**aroK (Shikimate kinase), Pseudomonas aeruginosa**

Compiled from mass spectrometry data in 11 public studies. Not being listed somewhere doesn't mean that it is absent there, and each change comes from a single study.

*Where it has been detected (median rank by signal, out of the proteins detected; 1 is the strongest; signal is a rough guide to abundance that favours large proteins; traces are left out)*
cultured cells (Pseudomonas aeruginosa with Pseudomonas phage WCHPA-P1) — no. 1000 of 3400 (1 study)
cultured cells — no. 1700 of 3300 (9 studies, middle half 1500 to 2300)
cultured cells (Pseudomonas aeruginosa with Pseudomonas phage phiKZ) — no. 1900 of 3300 (1 study)

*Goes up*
oxaborole-resistant mutant 5 vs wild type, in Pseudomonas aeruginosa cultured in LB medium to early stationary phase: 2.1x (n=4)
oxaborole-resistant mutant 7 vs wild type, in Pseudomonas aeruginosa cultured in LB medium to early stationary phase: 2.2x (n=4)
oxaborole-resistant mutant 10 vs wild type, in Pseudomonas aeruginosa cultured in LB medium to early stationary phase: 1.7x (n=4)
oxaborole-resistant mutant 11 vs wild type, in Pseudomonas aeruginosa cultured in LB medium to early stationary phase: 2.1x (n=4)
nutrient-replete growth vs 48 h nitrogen starvation, in Pseudomonas aeruginosa UCBPP-PA14 cells in MOPS minimal medium: 2.3x (n=4)

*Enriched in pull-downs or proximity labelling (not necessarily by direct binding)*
heme probe IW02 vs DMSO, in probe-labelled, biotin-enriched proteins from Pseudomonas aeruginosa PAO1 cells: 2.5x (n=4)